Danio rerio gstp1.2, Glutathione S-transferase [Q9DDU5]

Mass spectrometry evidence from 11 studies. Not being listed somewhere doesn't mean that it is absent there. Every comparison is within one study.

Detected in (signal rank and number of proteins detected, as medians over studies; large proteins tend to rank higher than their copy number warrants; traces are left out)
liver; #28 of 700 (1 study)
sperm; #82 of 4700 (1 study)
gastrointestinal tract; #81 of 1700 (1 study)
testis; #68 of 1100 (1 study)
gut; #76 of 480 (1 study)
embryo; #160 of 1500 (3 studies, 65 to 380)
tectum and habenula; #130 of 720 (1 study)
medulla oblongata; #210 of 580 (1 study)
telencephalon; #240 of 700 (1 study)
PAC2 cells; #900 of 6400 (1 study)

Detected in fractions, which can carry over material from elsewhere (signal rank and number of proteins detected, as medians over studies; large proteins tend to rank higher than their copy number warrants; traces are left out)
lens, cortex; #59 of 1600 (1 study)
lens, nucleus; #110 of 1500 (1 study)
retina photoreceptors, outer segments; #160 of 1000 (1 study)

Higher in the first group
zebrafish PAC2 embryonic cell line cultured cells; day 14 (stationary phase) vs day 8 (exponential phase): 2.2x (n=4)
zebrafish PAC2 embryonic cell line cultured cells; day 28 (late stationary phase) vs day 4 (early exponential phase): 2.4x (n=3)
zebrafish PAC2 embryonic cell line cultured cells; day 18 (early stationary phase) vs day 7 (mid-exponential phase): 2.5x (n=3)

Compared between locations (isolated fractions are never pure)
lens of adult wild-type AB zebrafish; lens nucleus vs lens cortex: 2.2x lower (n=3)